# DDR48 (Stress protein DDR48) in Saccharomyces cerevisiae

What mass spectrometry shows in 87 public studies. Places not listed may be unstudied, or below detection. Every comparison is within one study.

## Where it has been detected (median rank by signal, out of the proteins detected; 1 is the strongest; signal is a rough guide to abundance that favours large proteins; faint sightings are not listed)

- colonies; #470 of 2500 (1 study)
- yeast bread (Triticum aestivum with Saccharomyces cerevisiae); #430 of 1400 (1 study)
- cultured cells; #790 of 3000 (74 studies, middle half 500 to 1100)

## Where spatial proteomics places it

- cytosol; yeast cells

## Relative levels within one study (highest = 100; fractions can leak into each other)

- fractions of cultured cells: whole 100, crude membranes 17, carbonate-washed membranes 10, ER membranes, Rtn1 immunoisolation 3
- fractions of cultured cells: 30 kDa filter retentate 100, 50 kDa filter retentate 28, 100 kDa filter retentate 23
- fractions of cultured cells: cytosol 100, 3,000 g pellet 25, 6,000 g pellet 24, 1,000 g pellet 18, down to 24,000 g pellet 12

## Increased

- tunicamycin (4 h) vs untreated [wild-type Saccharomyces cerevisiae cells grown in SCD medium]: 18x (n=4)
- tunicamycin (2 h) vs untreated [wild-type Saccharomyces cerevisiae cells grown in SCD medium]: 2.8x (n=4)
- rpn4 deletion vs wild type, both untreated [wild-type Saccharomyces cerevisiae cells grown in SCD medium]: 3.4x (n=4)
- tunicamycin (4 h) vs untreated, in rpn4 deletion cells [wild-type Saccharomyces cerevisiae cells grown in SCD medium]: 4.3x (n=4)
- two-compartment scale-down system with glucose gradients vs single well-mixed chemostat [glucose-limited chemostat cultures of Saccharomyces cerevisiae CEN.PK113-7D]: 1.8x (n=18)
- ups1Δ vs wild type [Saccharomyces cerevisiae cells grown in synthetic complete glucose medium]: 1.8x (n=4)
- 42 °C for 60 min vs 25 °C, Hsf1-depleted Msn2/4-deleted cells [Saccharomyces cerevisiae cells]: 4.1x (n=3)
- 37 °C for 60 min vs 25 °C, Hsf1-depleted Msn2/4-deleted cells [Saccharomyces cerevisiae cells]: 5.6x (n=3)
- 41°C for 4 h vs 25°C, in wild-type [Saccharomyces cerevisiae BY4741 cells grown in YPD]: 1.8x (n=3)
- heat stress (39 C) vs unstressed, supernatant fraction [high-speed sedimentation fractions of cross-linked lysate of Saccharomyces cerevisiae cells expressing Myc-tagged Tpk3]: 3x (n=3)
- 2 h glycerol at 37°C vs glucose, wild type [Saccharomyces cerevisiae BY4741 cells]: 1.5x (n=4)
- desiccated and rehydrated soluble fraction vs total lysate [clarified lysate of Saccharomyces cerevisiae BY4742 cells from log-phase culture]: 2.1x (n=3)
- 8 mM DTT (2 h) vs untreated [whole-cell homogenate of Saccharomyces cerevisiae (strain SSY122) cells grown in SCD medium]: 5.8x (n=3)
- 2 ug/ml tunicamycin (3 h) vs untreated [whole-cell homogenate of Saccharomyces cerevisiae (strain SSY122) cells grown in SCD medium]: 5.6x (n=3)
- ethanol vs glucose as carbon source, wild type [Saccharomyces cerevisiae cells]: 2.3x (n=4)
- prior heat shock vs no heat shock, 1 h glucose starvation [haploid Saccharomyces cerevisiae cells grown in SCD medium]: 3.2x (n=4)
- prior heat shock vs no heat shock, 20 h glucose starvation [haploid Saccharomyces cerevisiae cells grown in SCD medium]: 3.1x (n=4)
- 37 °C vs 23 °C in wild type [mitochondria isolated from Saccharomyces cerevisiae YPH499 cells]: 1.5x (n=4)

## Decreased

- psr1 psr2 double deletion vs wild type [Saccharomyces cerevisiae P1 strain colonies grown 4 days on GMA medium]: 2x (n=3)
- replicatively aged vs young cells, both under caloric restriction [whole-cell extracts of Saccharomyces cerevisiae cells sorted by replicative age]: 9.7x (n=3)
- Zeocin vs untreated, in arp8 deletion cells [whole-cell extract of alpha-factor G1-arrested Saccharomyces cerevisiae cells]: 1.5x (n=3)
- Hsf1 depletion with Msn2/Msn4 deletion vs wild type, at 42 °C for 60 min [Saccharomyces cerevisiae cells]: 2.2x (n=3)
- UPF3 deletion vs wild type [Saccharomyces cerevisiae cells]: 1.8x (n=4)
- rrp6 deletion vs wild type, both naive [Saccharomyces cerevisiae BY4741 rrp6 deletion cells vs Saccharomyces cerevisiae BY4741 wild-type cells]: 1.6x (n=4)
- pho81 deletion vs wild type, both under phosphate starvation [Saccharomyces cerevisiae W303-derived yeast cells]: 1.8x (n=3)
- atg13 pho81 double deletion vs wild type, both under phosphate starvation [Saccharomyces cerevisiae W303-derived yeast cells]: 1.9x (n=3)
- oleate vs glucose as carbon source [whole cells of Saccharomyces cerevisiae strain BY4741]: 2.5x (n=4)

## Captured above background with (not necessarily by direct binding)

- Tpk1-TurboID pull-down vs wild type without TurboID [streptavidin pull-downs from Saccharomyces cerevisiae cells]: 2.1x (n=2)
- DestniID-Odc1 proximity labeling vs empty-vector control [streptavidin pull-downs of desthiobiotin-labeled proteins from Saccharomyces cerevisiae cells]: quantified only in DestniID-Odc1 (n=3)
- Tom6 wild-type trap-peptide pull-down vs cysteine-blocked control beads [pull-downs with peptide-coupled SulfoLink beads from cytosolic fractions of Saccharomyces cerevisiae grown on glycerol medium]: 2.8x (n=3)

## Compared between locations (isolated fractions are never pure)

- Elo3-isolated ER membranes vs whole cell lysate [Saccharomyces cerevisiae cells expressing Elo3 bait grown in SCD complete medium]: 19x lower (n=3)
- Rtn1-isolated ER membranes vs whole cell lysate [Saccharomyces cerevisiae cells expressing Rtn1 bait grown in SCD complete medium]: 9.4x lower (n=3)

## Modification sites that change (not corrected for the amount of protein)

- S179 phosphorylation (P18899): nocodazole mitotic arrest (90 min) vs early S-phase (30 min) after release from G1 [W303 Saccharomyces cerevisiae cells synchronized in G1 with alpha factor and released]: 1.8x higher (n=3)
- S180 phosphorylation (P18899): nocodazole mitotic arrest (90 min) vs early S-phase (30 min) after release from G1 [W303 Saccharomyces cerevisiae cells synchronized in G1 with alpha factor and released]: 1.8x higher (n=3)
- S183 phosphorylation (P18899): nocodazole mitotic arrest (90 min) vs early S-phase (30 min) after release from G1 [W303 Saccharomyces cerevisiae cells synchronized in G1 with alpha factor and released]: 1.5x higher (n=3)
- S214 phosphorylation (P18899): nocodazole mitotic arrest (90 min) vs early S-phase (30 min) after release from G1 [W303 Saccharomyces cerevisiae cells synchronized in G1 with alpha factor and released]: 1.6x higher (n=3)
- S248 phosphorylation (P18899): nocodazole mitotic arrest (90 min) vs early S-phase (30 min) after release from G1 [W303 Saccharomyces cerevisiae cells synchronized in G1 with alpha factor and released]: 2x higher (n=3)
- S251 phosphorylation (P18899): nocodazole mitotic arrest (90 min) vs early S-phase (30 min) after release from G1 [W303 Saccharomyces cerevisiae cells synchronized in G1 with alpha factor and released]: 1.6x higher (n=3)
- S287 phosphorylation (P18899): nocodazole mitotic arrest (90 min) vs early S-phase (30 min) after release from G1 [W303 Saccharomyces cerevisiae cells synchronized in G1 with alpha factor and released]: 1.3x higher (n=3)
- S288 phosphorylation (P18899): nitrogen starvation vs exponential growth, wild type [Saccharomyces cerevisiae wild-type cells grown in synthetic dextrose complete medium]: 1.8x higher (n=6)
- S337 phosphorylation (P18899): nocodazole mitotic arrest (90 min) vs early S-phase (30 min) after release from G1 [W303 Saccharomyces cerevisiae cells synchronized in G1 with alpha factor and released]: 1.6x higher (n=3)
- S340 phosphorylation (P18899): nocodazole mitotic arrest (90 min) vs early S-phase (30 min) after release from G1 [W303 Saccharomyces cerevisiae cells synchronized in G1 with alpha factor and released]: 1.5x higher (n=3)
- S348 phosphorylation (P18899): nocodazole mitotic arrest (90 min) vs early S-phase (30 min) after release from G1 [W303 Saccharomyces cerevisiae cells synchronized in G1 with alpha factor and released]: 1.4x higher (n=3)
- S363 phosphorylation (P18899): nocodazole mitotic arrest (90 min) vs early S-phase (30 min) after release from G1 [W303 Saccharomyces cerevisiae cells synchronized in G1 with alpha factor and released]: 1.7x higher (n=3)
- S366 phosphorylation (P18899): nocodazole mitotic arrest (90 min) vs early S-phase (30 min) after release from G1 [W303 Saccharomyces cerevisiae cells synchronized in G1 with alpha factor and released]: 2.8x higher (n=3)
- S383 phosphorylation (P18899): nocodazole mitotic arrest (90 min) vs early S-phase (30 min) after release from G1 [W303 Saccharomyces cerevisiae cells synchronized in G1 with alpha factor and released]: 1.7x higher (n=3)
- S407 phosphorylation (P18899): nocodazole mitotic arrest (90 min) vs early S-phase (30 min) after release from G1 [W303 Saccharomyces cerevisiae cells synchronized in G1 with alpha factor and released]: 1.7x higher (n=3)
- S416 phosphorylation (P18899): starvation vs exponential growth [Saccharomyces cerevisiae BY4741 cells]: 1.8x higher (n=2)
- Y266 phosphorylation (P18899): nocodazole mitotic arrest (90 min) vs early S-phase (30 min) after release from G1 [W303 Saccharomyces cerevisiae cells synchronized in G1 with alpha factor and released]: 1.5x higher (n=3)
- Y346 phosphorylation (P18899): nocodazole mitotic arrest (90 min) vs early S-phase (30 min) after release from G1 [W303 Saccharomyces cerevisiae cells synchronized in G1 with alpha factor and released]: 1.6x higher (n=3)